Drosophila melanogaster Hcf Host cell factor [Q9V4C8]

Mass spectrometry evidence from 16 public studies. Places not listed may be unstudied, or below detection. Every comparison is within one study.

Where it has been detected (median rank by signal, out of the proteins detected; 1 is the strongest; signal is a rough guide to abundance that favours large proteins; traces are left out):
• S2R+ cells | no. 1100 of 4200 (1 study)
• preblastoderm embryo extract | no. 850 of 2500 (1 study)
• head | no. 1200 of 4600 (4 studies, 370 to 2500)
• prepupa | no. 1800 of 6900 (1 study)
• midgut | no. 1100 of 2400 (1 study)
• testis | no. 2300 of 5700 (1 study)
• larva | no. 2600 of 5100 (2 studies, 2100 to 3100)

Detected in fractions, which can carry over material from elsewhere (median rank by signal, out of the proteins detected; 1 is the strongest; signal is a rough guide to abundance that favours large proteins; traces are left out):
• embryo, nuclear matrix | no. 160 of 1300 (1 study)
• Kc167 cells, nucleus | no. 290 of 3600 (1 study)
• embryo, nucleus | no. 450 of 3600 (1 study)
• S2 cells, lipid droplets | no. 660 of 4100 (1 study)
• L2-4 cells, chromatin | no. 630 of 3400 (1 study)
• L2-4 cells, soluble nuclear extract | no. 1000 of 3800 (1 study)

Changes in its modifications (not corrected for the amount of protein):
• K493 SUMOylation (diGly remnant on lysine) (Q9V4C8): 6xHis-SUMO-TR pull-down vs wild-type control pull-down — ovaries of adult Drosophila melanogaster, Ni-affinity purified and K-GG enriched — quantified only in His-SUMO (n=3)